Rattus norvegicus Mief1, Mitochondrial dynamics protein MID51

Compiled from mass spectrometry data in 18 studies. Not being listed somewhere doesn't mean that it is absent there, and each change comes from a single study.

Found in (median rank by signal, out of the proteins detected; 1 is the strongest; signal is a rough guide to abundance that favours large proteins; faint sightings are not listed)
* INS-1E cells; rank 3300 of 10000 (1 study)
* medial prefrontal cortex; rank 2700 of 4500 (1 study)
* hippocampus; rank 3300 of 6800 (4 studies, 1800 to 4100)
* spinal cord; rank 3200 of 6200 (3 studies, 2700 to 4100)
* liver; rank 3200 of 5900 (2 studies, 1700 to 4700)
* nucleus accumbens; rank 2900 of 4600 (1 study)
* heart; rank 3500 of 5500 (4 studies, 2500 to 4500)
* frontal cortex; rank 4000 of 6700 (1 study)
* kidney; rank 4400 of 7600 (2 studies, 4100 to 4800)
* NR8383 cells; rank 4200 of 6000 (1 study)
* neurointermediate lobe of pituitary; rank 4500 of 6800 (1 study)

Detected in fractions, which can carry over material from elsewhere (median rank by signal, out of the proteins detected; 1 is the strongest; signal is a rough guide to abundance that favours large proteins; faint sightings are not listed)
* INS-1E cells, membranes; rank 2400 of 9300 (1 study)

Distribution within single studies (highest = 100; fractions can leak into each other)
* fractions of INS-1E cells: membranes 100, cytoplasm 61, whole 60, nucleus 27

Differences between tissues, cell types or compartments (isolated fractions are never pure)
* Rattus norvegicus INS-1E cells; nucleus vs total lysate: 2.4-fold lower (n=3)

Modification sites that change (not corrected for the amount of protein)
* S55 phosphorylation (Q5XIS8): differentiated rat L6 myotubes; hyperosmotic stress vs untreated: 1.8-fold lower (n=3)
* S59 phosphorylation (Q5XIS8): differentiated rat L6 myotubes; hyperosmotic stress vs untreated: 1.7-fold lower (n=3)